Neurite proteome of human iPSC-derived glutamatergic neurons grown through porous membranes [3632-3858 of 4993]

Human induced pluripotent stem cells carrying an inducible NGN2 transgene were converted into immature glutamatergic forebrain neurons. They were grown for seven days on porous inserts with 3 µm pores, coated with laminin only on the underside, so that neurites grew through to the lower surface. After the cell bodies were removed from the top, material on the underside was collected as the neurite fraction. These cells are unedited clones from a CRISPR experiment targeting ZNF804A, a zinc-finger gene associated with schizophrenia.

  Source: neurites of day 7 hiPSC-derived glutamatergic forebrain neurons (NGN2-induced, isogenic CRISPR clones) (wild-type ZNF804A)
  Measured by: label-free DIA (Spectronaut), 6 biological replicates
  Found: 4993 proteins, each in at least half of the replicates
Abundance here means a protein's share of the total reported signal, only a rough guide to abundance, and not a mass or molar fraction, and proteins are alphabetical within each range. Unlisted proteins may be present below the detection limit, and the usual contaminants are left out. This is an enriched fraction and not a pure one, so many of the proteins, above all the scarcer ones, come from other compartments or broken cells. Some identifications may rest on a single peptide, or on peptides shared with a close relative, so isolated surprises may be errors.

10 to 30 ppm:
AAAS (Aladin) [Q9NRG9]; AACS (Acetoacetyl-CoA synthetase) [Q86V21]; ABHD11 (sn-1-specific diacylglycerol lipase ABHD11) [Q8NFV4]; ACTL6B (Actin-like protein 6B) [O94805]; AGTPBP1 (Cytosolic carboxypeptidase 1) [Q9UPW5]; AHDC1 (Transcription factor Gibbin) [Q5TGY3]; ALDH5A1 (Succinate-semialdehyde dehydrogenase, mitochondrial) [P51649]; ANK1 (Ankyrin-1) [P16157]; ANKRD46 (Ankyrin repeat domain-containing protein 46) [Q86W74]; ANKRD50 (Ankyrin repeat domain-containing protein 50) [Q9ULJ7]; ANXA3 (Annexin A3) [P12429]; APIP (Methylthioribulose-1-phosphate dehydratase) [Q96GX9]; APLP2 (Amyloid beta precursor like protein 2) [Q06481]; ARMCX1 (Armadillo repeat-containing X-linked protein 1) [Q9P291]; ASCC1 (Activating signal cointegrator 1 complex subunit 1) [Q8N9N2]; ASF1A (Histone chaperone ASF1A) [Q9Y294]; ATAD2B (ATPase family AAA domain-containing protein 2B) [Q9ULI0]; ATE1 (Arginyl-tRNA--protein transferase 1) [A0A8I5KNT9].
ATG2B (Autophagy-related protein 2 homolog B) [Q96BY7]; ATG5 (Autophagy protein 5) [Q9H1Y0]; ATP5PF (ATP synthase peripheral stalk subunit F6, mitochondrial) [P18859]; BCL10 (B-cell lymphoma/leukemia 10) [O95999]; BHMT (Betaine--homocysteine S-methyltransferase 1) [Q93088]; BRD3 (Bromodomain-containing protein 3) [Q15059]; C2orf49 (Ashwin) [Q9BVC5]; CAMSAP3 (Calmodulin-regulated spectrin-associated protein 3) [Q9P1Y5]; CCDC92 (Coiled-coil domain-containing protein 92) [Q53HC0]; CCN2 (CCN family member 2) [P29279]; CDC37L1 (Hsp90 co-chaperone Cdc37-like 1) [Q7L3B6]; CDH6 (Cadherin-6) [P55285]; CDKN1C (Cyclin-dependent kinase inhibitor 1C) [P49918]; CFAP20 (Cilia- and flagella-associated protein 20) [Q9Y6A4]; CHLSN (Protein cholesin) [Q9BRJ6]; CLGN (Calmegin) [O14967]; CNOT10 (CCR4-NOT transcription complex subunit 10) [Q9H9A5]; CNOT4 (CCR4-NOT transcription complex subunit 4) [O95628].
CNTNAP4 (Contactin-associated protein-like 4) [Q9C0A0]; COG4 (Conserved oligomeric Golgi complex subunit 4) [Q9H9E3]; COMMD3-BMI1 (COMMD3-BMI1 readthrough) [R4GMX3]; COMMD4 (COMM domain-containing protein 4) [Q9H0A8]; COX20 (Cytochrome c oxidase assembly protein COX20, mitochondrial) [Q5RI15]; CPEB4 (Cytoplasmic polyadenylation element-binding protein 4) [Q17RY0]; CPSF4 (Cleavage and polyadenylation specificity factor subunit 4) [O95639]; CSNK1D (Casein kinase I isoform delta) [P48730]; CSTF2T (Cleavage stimulation factor subunit 2 tau variant) [Q9H0L4]; CTIF (CBP80/20-dependent translation initiation factor) [O43310]; CYP2S1 (Cytochrome P450 2S1) [Q96SQ9]; DBT (Lipoamide acyltransferase component of branched-chain alpha-keto acid dehydrogenase complex, mitochondrial) [P11182]; DCTPP1 (dCTP pyrophosphatase 1) [Q9H773]; DDX20 (Probable ATP-dependent RNA helicase DDX20) [Q9UHI6]; DHPS (Deoxyhypusine synthase) [P49366]; DISP2 (Protein dispatched homolog 2) [A7MBM2]; DMAC2L (ATP synthase subunit s, mitochondrial) [Q99766]; DPCD (Protein DPCD) [Q9BVM2].
EBNA1BP2 (Probable rRNA-processing protein EBP2) [Q99848]; EEIG2 (EEIG family member 2) [Q5T8I3]; EHD4 (EH domain-containing protein 4) [Q9H223]; ELAPOR2 (Endosome/lysosome-associated apoptosis and autophagy regulator family member 2) [A8MWY0]; EP300 (Histone acetyltransferase p300) [Q09472]; ERLEC1 (Endoplasmic reticulum lectin 1) [Q96DZ1]; EXOSC1 (Exosome complex component CSL4) [Q9Y3B2]; FADS1 (Acyl-CoA (8-3)-desaturase) [O60427]; FAIM (Fas apoptotic inhibitory molecule 1) [Q9NVQ4]; FAM107B (Protein FAM107B) [Q9H098]; FAM120A (Constitutive coactivator of PPAR-gamma-like protein 1) [Q9NZB2]; FAM3C (Protein FAM3C) [Q92520]; FASTKD5 (FAST kinase domain-containing protein 5, mitochondrial) [Q7L8L6]; FBXO3 (F-box only protein 3) [Q9UK99]; FGFBP3 (Fibroblast growth factor-binding protein 3) [Q8TAT2]; FKBP5 (Peptidyl-prolyl cis-trans isomerase FKBP5) [Q13451]; FKRP (Ribitol 5-phosphate transferase FKRP) [Q9H9S5]; FNBP1 (Formin-binding protein 1) [Q96RU3].
FOCAD (Focadhesin) [Q5VW36]; FRY (Protein furry homolog) [Q5TBA9]; GALNT1 (Polypeptide N-acetylgalactosaminyltransferase 1) [Q10472]; GAMT (Guanidinoacetate N-methyltransferase) [Q14353]; GFRA1 (GDNF family receptor alpha-1) [P56159]; GGA3 (ADP-ribosylation factor-binding protein GGA3) [Q9NZ52]; GID8 (Glucose-induced degradation protein 8 homolog) [Q9NWU2]; GIGYF2 (GRB10-interacting GYF protein 2) [Q6Y7W6]; GNPAT (Dihydroxyacetone phosphate acyltransferase) [O15228]; GOLGA7 (Golgin subfamily A member 7) [Q7Z5G4]; GOLT1B (Vesicle transport protein GOT1B) [Q9Y3E0]; GPD1L (Glycerol-3-phosphate dehydrogenase 1-like protein) [Q8N335]; GPR155 (Lysosomal cholesterol signaling protein) [Q7Z3F1]; GRAMD4 (GRAM domain-containing protein 4) [Q6IC98]; GTF3C5 (General transcription factor 3C polypeptide 5) [Q9Y5Q8]; HDAC4/HDAC5 (Histone deacetylase 4) [P56524]; HEATR6 (HEAT repeat-containing protein 6) [Q6AI08]; HERC2 (E3 ubiquitin-protein ligase HERC2) [O95714].
HIC2 (Hypermethylated in cancer 2 protein) [Q96JB3]; HMG20A (High mobility group protein 20A) [Q9NP66]; HMGN5 (High mobility group nucleosome-binding domain-containing protein 5) [P82970]; HP1BP3 (Heterochromatin protein 1-binding protein 3) [Q5SSJ5]; HSD17B7 (3-keto-steroid reductase/17-beta-hydroxysteroid dehydrogenase 7) [P56937]; IFT25 (Intraflagellar transport protein 25 homolog) [Q9Y547]; IGSF8 (Immunoglobulin superfamily member 8) [Q969P0]; INTS13 (Integrator complex subunit 13) [Q9NVM9]; KAT8 (Histone acetyltransferase KAT8) [Q9H7Z6]; KCTD10 (BTB/POZ domain-containing adapter for CUL3-mediated RhoA degradation protein 3) [Q9H3F6]; KIAA1549 (UPF0606 protein KIAA1549) [Q9HCM3]; KIF3B (Kinesin-like protein KIF3B) [O15066]; LACTB2 (Endoribonuclease LACTB2) [Q53H82]; LEMD2 (LEM domain-containing protein 2) [Q8NC56]; LGALS3BP (Galectin-3-binding protein) [Q08380]; LRCH3 (DISP complex protein LRCH3) [Q96II8]; LRRFIP1 (Leucine-rich repeat flightless-interacting protein 1) [Q32MZ4]; LTN1 (E3 ubiquitin-protein ligase listerin) [O94822].
LZTS1 (Leucine zipper putative tumor suppressor 1) [Q9Y250]; MAN2A1 (Alpha-mannosidase 2) [Q16706]; MARCHF5 (E3 ubiquitin-protein ligase MARCHF5) [Q9NX47]; MCM5 (DNA replication licensing factor MCM5) [P33992]; MCU (Calcium uniporter protein, mitochondrial) [Q8NE86]; METTL13 (eEF1A lysine and N-terminal methyltransferase) [Q8N6R0]; MRPL12 (Large ribosomal subunit protein bL12m) [P52815]; MRPL15 (Large ribosomal subunit protein uL15m) [Q9P015]; MRPL20 (Large ribosomal subunit protein bL20m) [Q9BYC9]; MRPL3 (Large ribosomal subunit protein uL3m) [P09001]; MRPL40 (Large ribosomal subunit protein mL40) [Q9NQ50]; MRPL48 (Large ribosomal subunit protein mL48) [Q96GC5]; MRPS18B (Small ribosomal subunit protein mS40) [Q9Y676]; MRTFA (Myocardin-related transcription factor A) [Q969V6]; MSTO1 (Protein misato homolog 1) [Q9BUK6]; MTMR12 (Myotubularin-related protein 12) [Q9C0I1]; MYT1 (Myelin transcription factor 1) [Q01538]; N4BP1 (NEDD4-binding protein 1) [O75113].
NADK2 (NAD kinase 2, mitochondrial) [Q4G0N4]; NBAS (NBAS subunit of NRZ tethering complex) [A2RRP1]; NDUFB1 (NADH dehydrogenase [ubiquinone] 1 beta subcomplex subunit 1) [O75438]; NDUFS5 (NADH dehydrogenase [ubiquinone] iron-sulfur protein 5) [O43920]; NDUFS6 (NADH dehydrogenase [ubiquinone] iron-sulfur protein 6, mitochondrial) [O75380]; NDUFS7 (NADH dehydrogenase [ubiquinone] iron-sulfur protein 7, mitochondrial) [O75251]; NEIL2 (Endonuclease 8-like 2) [Q969S2]; NELFA (Negative elongation factor A) [Q9H3P2]; NFYB (Nuclear transcription factor Y subunit beta) [P25208]; NOC2L (Nucleolar complex protein 2 homolog) [Q9Y3T9]; NPC1 (NPC intracellular cholesterol transporter 1) [O15118]; NT5C3A (Cytosolic 5'-nucleotidase 3A) [Q9H0P0]; NTRK1 (High affinity nerve growth factor receptor) [P04629]; ODR4 (Protein odr-4 homolog) [Q5SWX8]; PANX1 (Pannexin-1) [Q96RD7]; PCDH17 (Protocadherin-17) [O14917]; PCDHB15 (Protocadherin beta-15) [Q9Y5E8]; PCDHB2 (Protocadherin beta-2) [Q9Y5E7].
PEA15 (Astrocytic phosphoprotein PEA-15) [Q15121]; PGAP1 (GPI inositol-deacylase) [Q75T13]; PICK1 (PRKCA-binding protein) [Q9NRD5]; PIGT (GPI-anchor transamidase component PIGT) [Q969N2]; PIK3IP1 (Phosphoinositide-3-kinase-interacting protein 1) [Q96FE7]; PLCB3 (1-phosphatidylinositol 4,5-bisphosphate phosphodiesterase beta-3) [Q01970]; PLCH2 (1-phosphatidylinositol 4,5-bisphosphate phosphodiesterase eta-2) [O75038]; PMM1 (Phosphomannomutase 1) [Q92871]; PPIG (Peptidyl-prolyl cis-trans isomerase G) [Q13427]; PPP1R1A (Protein phosphatase 1 regulatory subunit 1A) [Q13522]; PPP6R1 (Serine/threonine-protein phosphatase 6 regulatory subunit 1) [Q9UPN7]; PREPL (Prolyl endopeptidase-like) [Q4J6C6]; PRKAB1 (5'-AMP-activated protein kinase subunit beta-1) [Q9Y478]; PRPF3 (U4/U6 small nuclear ribonucleoprotein Prp3) [O43395]; PRPF39 (Pre-mRNA-processing factor 39) [Q86UA1]; PRPSAP1 (Phosphoribosyl pyrophosphate synthase-associated protein 1) [Q14558]; PTDSS1 (Phosphatidylserine synthase 1) [P48651]; PTPN13 (Tyrosine-protein phosphatase non-receptor type 13) [Q12923].
PTPRG (Receptor-type tyrosine-protein phosphatase gamma) [P23470]; PURB (Transcriptional regulator protein Pur-beta) [Q96QR8]; PWP2 (Periodic tryptophan protein 2 homolog) [Q15269]; RAB30 (Ras-related protein Rab-30) [Q15771]; RARS2 (Probable arginine--tRNA ligase, mitochondrial) [Q5T160]; RBPJ (Recombining binding protein suppressor of hairless) [Q06330]; RDH13 (Retinol dehydrogenase 13) [Q8NBN7]; RNF181 (E3 ubiquitin-protein ligase RNF181) [Q9P0P0]; RPA3 (Replication protein A 14 kDa subunit) [P35244]; RPLP0P6 (Putative ribosomal protein uL10-like) [Q8NHW5]; RPS6KA3 (Ribosomal protein S6 kinase alpha-3) [P51812]; RRP1 (Ribosomal RNA processing protein 1 homolog A) [P56182]; RSPRY1 (RING finger and SPRY domain-containing protein 1) [Q96DX4]; RUFY1 (RUN and FYVE domain-containing protein 1) [Q96T51]; SAP18 (Histone deacetylase complex subunit SAP18) [O00422]; SCRN2 (Secernin-2) [Q96FV2]; SETD7 (Histone-lysine N-methyltransferase SETD7) [Q8WTS6]; SETMAR (Histone-lysine N-methyltransferase SETMAR) [Q53H47].
SH2B1 (SH2B adapter protein 1) [Q9NRF2]; SLC25A29 (Mitochondrial basic amino acids transporter) [Q8N8R3]; SLC33A1 (Acetyl-coenzyme A transporter 1) [O00400]; SLC39A11 (Zinc transporter ZIP11) [Q8N1S5]; SMARCAD1 (SWI/SNF-related matrix-associated actin-dependent regulator of chromatin subfamily A containing DEAD/H box 1) [Q9H4L7]; SMARCD2 (SWI/SNF-related matrix-associated actin-dependent regulator of chromatin subfamily D member 2) [Q92925]; SMPD1 (Sphingomyelin phosphodiesterase) [P17405]; SPRYD7 (SPRY domain-containing protein 7) [Q5W111]; SPTLC1 (Serine palmitoyltransferase 1) [O15269]; SPTLC2 (Serine palmitoyltransferase 2) [O15270]; SSR3 (Translocon-associated protein subunit gamma) [Q9UNL2]; STK25 (Serine/threonine-protein kinase 25) [O00506]; STON2 (Stonin-2) [Q8WXE9]; SULT4A1 (Sulfotransferase 4A1) [Q9BR01]; SUN2 (SUN domain-containing protein 2) [Q9UH99]; SUPV3L1 (ATP-dependent RNA helicase SUPV3L1, mitochondrial) [Q8IYB8]; SYT5 (Synaptotagmin-5) [O00445]; TAOK2 (Serine/threonine-protein kinase TAO2) [Q9UL54].
TBC1D10B (TBC1 domain family member 10B) [Q4KMP7]; TBK1 (Serine/threonine-protein kinase TBK1) [A0A494C045]; THNSL1 (Threonine synthase-like 1) [Q8IYQ7]; THOC1 (THO complex subunit 1) [Q96FV9]; TLK2 (Serine/threonine-protein kinase tousled-like 2) [Q86UE8]; TMEM192 (Transmembrane protein 192) [Q8IY95]; TMEM87A (Transmembrane protein 87A) [Q8NBN3]; TMX2 (Thioredoxin-related transmembrane protein 2) [Q9Y320]; TOMM34 (Mitochondrial import receptor subunit TOM34) [Q15785]; TRAPPC9 (Trafficking protein particle complex subunit 9) [Q96Q05]; TRIM33 (E3 ubiquitin-protein ligase TRIM33) [Q9UPN9]; UBE2A (Ubiquitin-conjugating enzyme E2 A) [P49459]; UBE2G2 (Ubiquitin-conjugating enzyme E2 G2) [P60604]; UPRT (Uracil phosphoribosyltransferase homolog) [Q96BW1]; UQCC1 (Ubiquinol-cytochrome c reductase complex assembly factor 1) [Q9NVA1]; URI1 (Unconventional prefoldin RPB5 interactor 1) [O94763]; USP4 (Ubiquitin carboxyl-terminal hydrolase 4) [Q13107]; VIPAS39 (Spermatogenesis-defective protein 39 homolog) [Q9H9C1].
VMA12 (Vacuolar ATPase assembly protein VMA12) [Q8N511]; VPS37C (Vacuolar protein sorting-associated protein 37C) [A5D8V6]; VPS50 (Syndetin) [Q96JG6]; VSNL1 (Visinin-like protein 1) [P62760]; WDR11 (WD repeat-containing protein 11) [Q9BZH6]; WDR45B (WD repeat domain phosphoinositide-interacting protein 3) [Q5MNZ6]; WDR6 (tRNA (34-2'-O)-methyltransferase regulator WDR6) [Q9NNW5]; ZC3H13 (Zinc finger CCCH domain-containing protein 13) [Q5T200]; ZCCHC8 (Zinc finger CCHC domain-containing protein 8) [Q6NZY4]; ZFYVE16 (Zinc finger FYVE domain-containing protein 16) [Q7Z3T8]; ZMIZ1 (Zinc finger MIZ domain-containing protein 1) [Q9ULJ6].